Sugars and small organic acids in fasting plasma of men with a cancer-free prostate biopsy (HILIC negative-mode LC-MS)

Fasting EDTA plasma was collected before biopsy from men referred for suspected prostate cancer, and this page covers those whose biopsy found no cancer. Hydrophilic interaction chromatography (HILIC) with negative-mode mass spectrometry captures very polar compounds. These include sugars, sugar acids, ketone bodies and small organic acids of central metabolism.

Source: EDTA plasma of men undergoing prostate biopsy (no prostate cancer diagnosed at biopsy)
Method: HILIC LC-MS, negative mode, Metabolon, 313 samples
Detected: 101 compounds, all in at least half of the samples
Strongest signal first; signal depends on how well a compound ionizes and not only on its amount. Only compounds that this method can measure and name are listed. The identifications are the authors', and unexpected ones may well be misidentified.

1. Glucose
2. Threonic acid
3. Erythronic acid (tentative)
4. Glyceric acid
5. 2-Hydroxybutyric acid or 2-Hydroxyisobutyric acid
6. Quinic acid; seen in 311 of 313
7. 2,3-Dihydroxybutyric acid
8. 2-Oxoglutaric acid
9. Pyruvic acid
10. Succinic acid
11. 3-Hydroxybutyric acid
12. Gluconic acid
13. N-Acetylserine
14. Arabonic acid or Xylonic acid
15. Mannose
16. myo-Inositol
17. Lyxonic acid; seen in 306 of 313
18. N-Acetylalanine
19. 3-Hydroxyisobutyric acid; seen in 311 of 313
20. Allantoin
21. 2-O-Methylascorbic acid
22. Ribonic acid; seen in 306 of 313
23. Mannonic acid (tentative)
24. alpha-Ketoglutaramate (tentative); seen in 312 of 313
25. Glucuronic acid; seen in 312 of 313
26. Mannitol or Sorbitol
27. Gulonic acid (tentative); seen in 279 of 313
28. Fructose
29. Ethylmalonic acid
30. Ascorbic acid 2-sulfate
31. 3-Hydroxy-3-methylglutaric acid
32. 3,4-Dihydroxybutyric acid
33. Xanthine
34. Galactonic acid; seen in 300 of 313
35. Citraconic acid or Glutaconic acid; seen in 309 of 313
36. 5-Acetylamino-6-amino-3-methyluracil; seen in 297 of 313
37. 2-Keto-3-deoxygluconic acid
38. Pentonic acid (tentative)
39. Salicylic acid
40. Ascorbic acid 3-sulfate (tentative); seen in 312 of 313
41. Methylmalonic acid; seen in 291 of 313
42. Arabitol or Xylitol
43. 3-Methylglutaconic acid
44. 2-Oxobutyric acid; seen in 312 of 313
45. Orotic acid
46. Maleic acid
47. Fumaric acid
48. 2,3-Dihydroxyisovaleric acid
49. Dihydrocaffeic acid sulfate; seen in 294 of 313
50. Caffeic acid sulfate; seen in 287 of 313
51. 3-Hydroxyhexanoic acid
52. 2-Hydroxyphenylacetic acid; seen in 294 of 313
53. 5-Acetylamino-6-formylamino-3-methyluracil; seen in 279 of 313
54. Dihydroorotic acid; seen in 312 of 313
55. FA 7:1;DC (tentative); seen in 312 of 313
56. Orotidine
57. N-Acetylcarnosine
58. Methylsuccinic acid
59. Perfluorooctanoic acid; seen in 310 of 313
60. Decadienedioic acid (tentative); seen in 291 of 313
61. Glutaric acid; seen in 305 of 313
62. Erythritol
63. N-Acetylglutamic acid; seen in 303 of 313
64. Sulfociprofloxacin (tentative); seen in 207 of 313
65. chiro-Inositol; seen in 195 of 313
66. 3-Hydroxyadipic acid; seen in 281 of 313
67. N-Formylanthranilic acid
68. 4-Hydroxy-2-oxoglutaric acid; seen in 311 of 313
69. PI 16:0/18:2; seen in 311 of 313
70. Hydantoin-5-propionic acid; seen in 310 of 313
71. Gentisic acid; seen in 303 of 313
72. 2-Hydroxy-4-(methylthio)butanoic acid; seen in 312 of 313
73. Propionylglycine; seen in 300 of 313
74. Sedoheptulose; seen in 226 of 313
75. Sucrose; seen in 284 of 313
76. 2-Isopropylmalic acid; seen in 249 of 313
77. Maltose; seen in 261 of 313
78. N-Acetylasparagine; seen in 308 of 313
79. Arabinose; seen in 236 of 313
80. Ribitol; seen in 312 of 313
81. Homocitrulline
82. 3-Methylglutaric acid or 2-Methylglutaric acid; seen in 251 of 313
83. Galactosylglycerol; seen in 294 of 313
84. Xylose; seen in 252 of 313
85. Ribulose or Xylulose; seen in 249 of 313
86. PE 18:1/22:6 (tentative); seen in 252 of 313
87. Hypotaurine; seen in 312 of 313
88. Suberic acid; seen in 280 of 313
89. 3-Methyladipic acid; seen in 270 of 313
90. O-Acetylhomoserine; seen in 292 of 313
91. N-Oxalylglycine; seen in 271 of 313
92. Succinoyltaurine; seen in 310 of 313
93. Isocitric lactone; seen in 284 of 313
94. Uracil; seen in 251 of 313
95. N-Acetyl-2-aminoadipic acid; seen in 308 of 313
96. N-Methyltaurine; seen in 208 of 313
97. 5-Hydroxymethyl-2-furoic acid; seen in 220 of 313
98. Lactose; seen in 194 of 313
99. 3,4-Dihydroxyphenylacetic acid sulfate; seen in 173 of 313
100. N2-Acetyllysine; seen in 207 of 313
101. 3-Ureidoisobutyric acid; seen in 189 of 313

Glucose ranks far above everything else, followed by threonic and erythronic acids, which are breakdown products of ascorbate and sugars. Energy-metabolism intermediates such as pyruvate, 2-oxoglutarate, succinate and the ketone body 3-hydroxybutyrate are also prominent, consistent with fasting samples. A tentatively identified ciprofloxacin metabolite points to antibiotic exposure in some men, which fits the antibiotic cover often given around prostate biopsy.